## MARF1 (Meiosis regulator and mRNA stability factor 1) in Homo sapiens

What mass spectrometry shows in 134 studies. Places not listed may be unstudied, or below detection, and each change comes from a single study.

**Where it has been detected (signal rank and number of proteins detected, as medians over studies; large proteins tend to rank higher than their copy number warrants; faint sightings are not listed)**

• soleus muscle: rank 770 of 5800 (1 study)
• lymphoma cell lines: rank 2200 of 9100 (1 study)
• MDA-MB-468 cells: rank 2400 of 11000 (1 study)
• D283 Med cells: rank 2700 of 9600 (1 study)
• OCI-Ly1 cells: rank 2600 of 7900 (1 study)
• 1321N1 cells: rank 3100 of 11000 (1 study)
• bone marrow plasma cells: rank 1600 of 2800 (1 study)
• skeletal muscle fibers: rank 1800 of 3200 (1 study)
• THP-1 macrophages (Homo sapiens with Vaccinia virus): rank 2700 of 7200 (1 study)
• peripheral blood AML blasts: rank 2400 of 5500 (1 study)
• JJN-3 cells: rank 3000 of 8400 (1 study)
• THP-1 macrophages: rank 2800 of 6300 (2 studies, 2200 to 3300)
• thoracic aorta: rank 2900 of 6800 (1 study)
• vertebra: rank 2700 of 5700 (1 study)
• KBM-7 cells: rank 3300 of 7500 (1 study)
• RC-K8 cells: rank 3400 of 7800 (1 study)
• pelvis bone marrow: rank 2900 of 5500 (1 study)
• head and neck squamous cell carcinoma tumor: rank 3800 of 9200 (1 study)
• NCI-H929 cells: rank 3800 of 8500 (1 study)
• RKO cells: rank 3400 of 7000 (1 study)
• urothelial cells: rank 3600 of 7500 (1 study)
• skull: rank 3000 of 5100 (1 study)
• urothelial cells (Homo sapiens with BK polyomavirus): rank 3700 of 7500 (1 study)
• renal proximal tubular epithelial cells: rank 3700 of 7500 (1 study)
• renal proximal tubular epithelial cells (Homo sapiens with BK polyomavirus): rank 3700 of 7500 (1 study)
• NALM-6 cells: rank 3900 of 8100 (1 study)
• HEK293T cells: rank 3900 of 7800 (6 studies, 2300 to 6600)
• pelvis: rank 3200 of 5400 (1 study)
• transplanted colon organoids: rank 3600 of 6700 (1 study)
• melanoma cells: rank 3900 of 7400 (1 study)
• MM.1S cells: rank 3900 of 7600 (2 studies, 3300 to 4500)
• K029A cells: rank 3600 of 6600 (1 study)
• SK-BR-3 cells: rank 3500 of 5600 (1 study)
• SK-MEL-28 cells: rank 4900 of 11000 (1 study)
• NCI-H2030 cells: rank 3700 of 6200 (1 study)
• T-ALL cells: rank 4100 of 7500 (1 study)
• foreskin fibroblasts: rank 4100 of 7200 (1 study)
• iPSC-derived microglia: rank 3900 of 6500 (1 study)
• colon goblet cells: rank 4000 of 6800 (1 study)
• fibroblasts: rank 4100 of 7000 (2 studies, 3500 to 4700)
• THP-1 cells: rank 3800 of 6000 (1 study)
• kidney tubular epithelial cells: rank 4700 of 9200 (1 study)
• MDA-MB-231 cells: rank 4400 of 7900 (4 studies, 3800 to 5200)
• LNCaP cells: rank 4700 of 8800 (1 study)
• MDA-MB-231-LM2 cells: rank 3800 of 5600 (1 study)
• prostate cancer cells: rank 4600 of 8400 (2 studies, 3700 to 5600)
• peripheral blood leukemia cells: rank 3800 of 5500 (1 study)
• fibroblasts (Homo sapiens with Human betaherpesvirus 5): rank 4200 of 6900 (1 study)
• mesenchymal stem cells: rank 4300 of 6900 (2 studies, 3800 to 4800)
• K562 cells: rank 4700 of 8100 (5 studies, 2700 to 5300)
• mesangial cells: rank 4300 of 6800 (1 study)
• SUM159PT cells: rank 4000 of 6000 (2 studies, 3700 to 4400)
• NCI-H660 cells: rank 5100 of 9500 (1 study)
• colorectal cancer organoids: rank 4200 of 6400 (1 study)
• LS180 cells: rank 5500 of 11000 (1 study)
• VL-17A cells: rank 4200 of 6100 (1 study)
• HEK293 cells: rank 4800 of 8200 (4 studies, 2200 to 6200)
• LM2 cells: rank 4600 of 7400 (1 study)
• A375 cells: rank 5000 of 8600 (2 studies, 4800 to 5100)
• SH-SY5Y cells: rank 5200 of 9400 (5 studies, 3400 to 6000)
• tumor: rank 4300 of 6200 (1 study)
• Jurkat cells: rank 4800 of 7600 (6 studies, 1900 to 6300)
• CD34+ hematopoietic stem/progenitor cells: rank 4600 of 7000 (1 study)
• embryoid bodies: rank 4700 of 7200 (1 study)
• BT-474 cells: rank 4800 of 7700 (2 studies, 3600 to 6100)
• HCT116 cells: rank 5000 of 8200 (4 studies, 4300 to 5200)
• A549 cells (Homo sapiens with Simian adenovirus Y25 with Severe acute respiratory syndrome coronavirus 2): rank 4400 of 6400 (1 study)
• Merkel cell carcinoma xenograft tumor (Homo sapiens with Mus musculus): rank 5700 of 11000 (1 study)
• LP-1 cells: rank 5000 of 8100 (1 study)
• Huh7 cells: rank 5700 of 10000 (2 studies, 5100 to 6200)
• PC-3 cells: rank 5300 of 9000 (1 study)
• HT-1080 cells: rank 5300 of 8900 (1 study)
• Calu-3 cells (Homo sapiens with Severe acute respiratory syndrome coronavirus 2): rank 4900 of 7400 (1 study)
• MCF10A cells: rank 4900 of 7500 (2 studies, 3700 to 6200)
• fibroblasts (Homo sapiens with Murine respirovirus): rank 4900 of 7300 (1 study)
• induced neurons: rank 5200 of 8100 (2 studies, 4300 to 6100)
• trophectoderm-like cells: rank 5400 of 8600 (1 study)
• HMy2.C1R cells: rank 5100 of 7700 (1 study)
• colon organoids: rank 5000 of 7500 (1 study)
• HT-29 cells: rank 5300 of 8300 (2 studies, 4100 to 6500)
• BT-549 cells: rank 5100 of 7500 (1 study)
• TT cells: rank 5300 of 8100 (1 study)
• pancreatic tumor: rank 5200 of 7600 (1 study)
• OPM-2 cells: rank 5400 of 8100 (1 study)
• MV4-11 cells: rank 5400 of 8100 (2 studies, 4400 to 6300)
• HAP1 cells: rank 5700 of 9000 (2 studies, 5500 to 6000)
• MD55A3 cells: rank 5300 of 7700 (1 study)
• PSN1 cells: rank 5700 of 8900 (1 study)
• KCNR cells: rank 5700 of 8700 (1 study)
• A549 cells (Homo sapiens with Influenza A virus): rank 5700 of 8600 (1 study)
• SEM cells: rank 5600 of 8100 (1 study)
• PANC-1 cells: rank 5700 of 8400 (1 study)
• HepG2 cells: rank 5700 of 8500 (3 studies, 2500 to 6100)
• A549 cells: rank 5800 of 8700 (4 studies, 4300 to 6200)
• aortic endothelial cells: rank 5800 of 8600 (1 study)
• MAST109 cells: rank 5900 of 8700 (1 study)
• Mast97 cells: rank 5900 of 8700 (1 study)
• lung endothelial cells: rank 5800 of 8500 (1 study)
• brain endothelial cells: rank 5900 of 8500 (1 study)
• HUVEC: rank 5900 of 8500 (1 study)
• U2OS cells: rank 6300 of 9300 (2 studies, 5900 to 6800)
• iPSC-derived macrophages: rank 6400 of 9100 (1 study)
• iPSC-derived cardiomyocytes: rank 7100 of 11000 (1 study)

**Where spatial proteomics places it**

• nucleus (UniProt gives peroxisome): U2OS cells, NCI-H1975 cells, NCI-H727 cells

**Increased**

• triple-negative breast tumor vs matched adjacent non-tumor tissue, in surgically resected breast tissue from patients with triple-negative breast cancer: 2.1-fold (n=9)
• Torin vs DMSO, in cultured human cells (FamC set): 1.3-fold (n=4)
• orthochromatic stage vs polychromatophilic stage, in FACS-sorted erythroid cells from in vitro differentiation of human CD34+ hematopoietic stem and progenitor cells: 1.7-fold (n=4)
• NDUFA8 knockout vs wild type, in human HEK293T cells: 2-fold (n=3)
• MG132 (from 2 h after infection) vs no MG132, in vaccinia virus infection at 12 h, in human HFFF-TERT fibroblasts: 2-fold (n=3)
• Ngn2-induced neurons (18 days) vs hiPSCs, in human hiPSC-derived Ngn2-induced neurons vs human hiPSCs: 5.1-fold (n=2)
• day 4 vs day 0 of neuronal differentiation, in H9 human embryonic stem cells differentiating into induced neurons by NGN2 induction: 1.4-fold (n=2)
• day 6 vs day 0 of neuronal differentiation, in H9 human embryonic stem cells differentiating into induced neurons by NGN2 induction: 1.5-fold (n=2)
• day 8 vs day 0 of neuronal differentiation, in H9 human embryonic stem cells differentiating into induced neurons by NGN2 induction: 1.4-fold (n=2)
• day 10 vs day 0 of neuronal differentiation, in H9 human embryonic stem cells differentiating into induced neurons by NGN2 induction: 1.5-fold (n=2)
• day 12 vs day 0 of neuronal differentiation, in H9 human embryonic stem cells differentiating into induced neurons by NGN2 induction: 1.5-fold (n=2)
• 48 h after enzymatic dissociation vs undissociated monolayer, in human induced pluripotent stem cell-derived retinal pigment epithelium monolayers: 1.4-fold (n=3)
• differentiated vs undifferentiated, wild type, in human SH-SY5Y neuroblastoma cells: 3-fold (n=3)

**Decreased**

• 22Rv1 prostate cancer cells vs benign RWPE-1 cells, both in MEM, in human 22Rv1 prostate cancer cells vs human RWPE-1 benign prostate epithelial cells: 1.7-fold (n=3)
• CR-1-31-B (10 nM, 36 h) vs DMSO, in human A375 melanoma cells: quantified only in A375 DMSO (n=4)
• SARS-CoV-2 infection (24 h) vs uninfected, in human A549-ACE2 cells: 1.4-fold (n=2)
• EBV infection (2 days) vs uninfected, in primary B cells isolated from human peripheral blood and cultured: 1.4-fold (n=3)
• EBV infection (14 days) vs uninfected, in primary B cells isolated from human peripheral blood and cultured: 1.4-fold (n=3)
• EBV infection (28 days) vs uninfected, in primary B cells isolated from human peripheral blood and cultured: 1.4-fold (n=3)
• doxycycline-induced EWSR1-ERG knockdown vs untreated, in human CHLA-25 Ewing sarcoma cells with doxycycline-inducible EWSR1-ERG shRNA: 1.9-fold (n=3)
• BRG1 knockout after 8 months vs early time point, in human HCT116 colorectal cancer cells: 1.3-fold (n=2)
• CB039 (24 h) vs DMSO, in human HCT-116 colon cancer cells: 2.8-fold (n=4)
• CB093 (24 h) vs DMSO, in human HCT-116 colon cancer cells: 2.2-fold (n=4)
• KRAS G13D vs wild-type KRAS expression, in human HEK293 Flp-In T-REx cells with tetracycline-induced KRAS-APEX2 fusion: 1.6-fold (n=3)
• MG132 vs DMSO in complete medium, in human HEK293T cells: 1.6-fold (n=4)
• MG132 vs DMSO in cysteine-free medium, in human HEK293T cells: 2-fold (n=4)
• vaccinia virus 6 h vs 18 h mock, in human HFFF-TERT fibroblasts: 1.4-fold (n=3)
• vaccinia virus 18 h vs 18 h mock, in human HFFF-TERT fibroblasts: 1.6-fold (n=3)
• venetoclax-azacitidine resistant subline vs parental, in human HL-60 acute myeloid leukemia cells: 1.6-fold (n=4)
• narciclasine (24 h) vs DMSO, in human HMC3 microglial cells: 1.6-fold (n=3)
• day 14 of neuronal differentiation vs undifferentiated iPSCs, in human KOLF2.1J iPSCs differentiated into neurons in culture: 4-fold (n=5)
• pitavastatin plus GGPP vs pitavastatin alone, in BRAF-inhibitor resistant cells, in human K029A melanoma cells: 1.3-fold (n=3)
• LNCaP prostate cancer cells vs benign RWPE-1 cells, both in MEM, in human LNCaP prostate cancer cells vs human RWPE-1 benign prostate epithelial cells: 1.6-fold (n=3)
• tamoxifen-resistant (TAMR) vs parental, both serum-starved and unstimulated, in human MCF7 breast cancer cells: 1.5-fold (n=3)
• day 18 vs day 0 of neuronal induction, 2D culture, in human ReNcell neural stem cells differentiated into neurons: 1.3-fold (n=2)
• MVA infection (12 h) vs mock-infected (12 h), in PMA-differentiated human THP-1 macrophages: 1.3-fold (n=2)
• MVA infection with cytosine arabinoside (12 h) vs mock-infected (12 h), in PMA-differentiated human THP-1 macrophages: 1.3-fold (n=2)

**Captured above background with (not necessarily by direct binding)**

• C-terminally tagged ULK1 proximity labeling vs HA-miniTURBO-GFP, in miniTURBO proximity-labeling pull-downs from human cells stably expressing HA-miniTURBO constructs: 3.4-fold (n=3)
• wild-type TTP-APEX2 pull-down vs GFP-APEX2 pull-down, in streptavidin pull-downs of APEX2-labelled proteins from human HEK293 cells expressing APEX2-fused constructs: 4-fold (n=3)
• EGFP-MAST1 truncation mast27 pull-down vs EGFP alone, in GFP-Trap pull-downs from human HEK293 cells overexpressing EGFP-tagged constructs: 12-fold (n=3)
• EGFP-MAST1 truncation mast116 pull-down vs EGFP alone, in GFP-Trap pull-downs from human HEK293 cells overexpressing EGFP-tagged constructs: 16-fold (n=3)
• EGFP-MAST1 truncation mast168 pull-down vs EGFP alone, in GFP-Trap pull-downs from human HEK293 cells overexpressing EGFP-tagged constructs: 13-fold (n=3)
• GFP-TRIB3 C-terminal deletion pull-down vs GFP alone, in anti-GFP pull-downs from human HEK293T cells transiently expressing GFP-fusion proteins: quantified only in TRIB3 dC (n=3)
• wild-type TTP-APEX2 pull-down vs GFP-APEX2 control, in streptavidin pull-downs of APEX2-labelled proteins from doxycycline-induced human HEK293T cells expressing APEX2 fusion constructs: 4.1-fold (n=3)
• PRICKLE3 miniTurboID vs miniTurboID alone, in streptavidin pull-downs of biotinylated proteins from human HEK293 T-REx cells expressing miniTurboID-V5: 3.1-fold (n=5)
• UltraID-MALT1 wild type vs UltraID-P2A-MALT1 control, in streptavidin pull-downs of biotin-labelled proteins from MALT1-knockout Jurkat cells reconstituted with UltraID constructs: quantified only in UltraID-MALT1 wt (n=3)
• BirA-KINDLIN3 vs wild type, both with biotin, in streptavidin pull-downs from human NB4 promyelocytic leukemia cells differentiated with ATRA for 7 days: 6.9-fold (n=3)
• G3BP1-APEX vs NES-APEX pull-down, both with DMSO and arsenate stress, in streptavidin pull-downs of APEX-biotinylated proteins from tetracycline-induced human U2OS cells under sodium arsenate stress: 9.7-fold (n=3)
• G3BP1-APEX vs NES-APEX pull-down, both with QUMA-1 and arsenate stress, in streptavidin pull-downs of APEX-biotinylated proteins from tetracycline-induced human U2OS cells under sodium arsenate stress: 5.5-fold (n=4)
• MX2-TurboID fusion vs TurboID released from MX2 (T2A control), no interferon, in streptavidin pull-downs of biotinylated proteins from human U87-MG cells expressing doxycycline-induced MX2 constructs with TurboID: quantified only in MX2 -IFN (n=4)

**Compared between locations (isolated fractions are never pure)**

• nucleus vs cytosol, resting cells, in Homo sapiens CD4+ T cells: 1.5-fold lower (n=3)
• membrane/organelle fraction vs cytosol, resting cells, in Homo sapiens CD4+ T cells: 1.7-fold lower (n=3)
• RKO cells vs iPSCs, in Homo sapiens: 2-fold higher (n=3)

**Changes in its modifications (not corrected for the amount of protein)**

• S1091 phosphorylation (Q9Y4F3): orthochromatic stage vs polychromatophilic stage, in FACS-sorted erythroid cells from in vitro differentiation of human CD34+ hematopoietic stem and progenitor cells: 2.7-fold higher (n=4)
• S1093 phosphorylation (Q9Y4F3): orthochromatic stage vs polychromatophilic stage, in FACS-sorted erythroid cells from in vitro differentiation of human CD34+ hematopoietic stem and progenitor cells: 2.6-fold higher (n=4)
• S1093 phosphorylation (Q9Y4F3): vvDD-IL2 vaccinia virus infection vs mock, in human PANC-1 pancreatic carcinoma cells: 1.4-fold lower (n=4)
• S1567 phosphorylation (Q9Y4F3): 10% serum (10 min) vs untreated, in human cardiac myocytes (HCM) in culture: 21-fold higher (n=4)
• S1567 phosphorylation (Q9Y4F3): 10% serum (10 min) vs untreated, in human ML-1 cells: 15-fold higher (n=4)
• S1571 phosphorylation (Q9Y4F3): 10% serum (10 min) vs untreated, in human cardiac myocytes (HCM) in culture: 1.7-fold lower (n=4)
• S1571 phosphorylation (Q9Y4F3): orthochromatic stage vs polychromatophilic stage, in FACS-sorted erythroid cells from in vitro differentiation of human CD34+ hematopoietic stem and progenitor cells: 4-fold higher (n=4)
• S1571 phosphorylation (Q9Y4F3): DYRK1B-SFB overexpression (doxycycline, 36 h) vs DYRK1B control line, in human RPE1 epithelial cells: 1.6-fold higher (n=2)
• S594 phosphorylation (Q9Y4F3): 30 min anti-IgM stimulation vs unstimulated, both with DMSO solvent, in human BL-2 Burkitt lymphoma cells: 1.6-fold higher (n=2)
• S746 phosphorylation (Q9Y4F3): 10% serum (10 min) vs untreated, in human cardiac myocytes (HCM) in culture: 3-fold lower (n=4)
• S746 phosphorylation (Q9Y4F3): 10% serum (10 min) vs untreated, in human HaCaT cells: 3.3-fold lower (n=4)
• S760 phosphorylation (Q9Y4F3): 10% serum (10 min) vs untreated, in human BT-474 cells: 3.6-fold lower (n=4)
• S760 phosphorylation (Q9Y4F3): 10% serum (10 min) vs untreated, in human cardiac myocytes (HCM) in culture: 16-fold lower (n=4)
• S760 phosphorylation (Q9Y4F3): 10% serum (10 min) vs untreated, in human DLD-1 cells: 3.5-fold lower (n=4)
• S760 phosphorylation (Q9Y4F3): orthochromatic stage vs polychromatophilic stage, in FACS-sorted erythroid cells from in vitro differentiation of human CD34+ hematopoietic stem and progenitor cells: 3.2-fold higher (n=4)
• S760 phosphorylation (Q9Y4F3): 10% serum (10 min) vs untreated, in human HaCaT cells: 4.7-fold lower (n=4)
• S760 phosphorylation (Q9Y4F3): 10% serum (10 min) vs untreated, in human MIA PaCa-2 cells: 3-fold lower (n=4)
• S760 phosphorylation (Q9Y4F3): 10% serum (10 min) vs untreated, in human ML-1 cells: 7.8-fold lower (n=4)
• S760 phosphorylation (Q9Y4F3): 10 µM L41 (72 h) vs untreated, in human U251 glioblastoma cells: 1.8-fold lower (n=4)
• S760 phosphorylation (Q9Y4F3): 10 µM ALGERNON (72 h) vs untreated, in human U251 glioblastoma cells: 2.1-fold lower (n=4)
• S946 phosphorylation (Q9Y4F3): additional 10% serum (10 min) vs untreated, in human SU-DHL-4 cells: 10-fold higher (n=4)
• T583 phosphorylation (Q9Y4F3): 30 min anti-IgM stimulation vs unstimulated, both with DMSO solvent, in human BL-2 Burkitt lymphoma cells: 1.6-fold lower (n=2)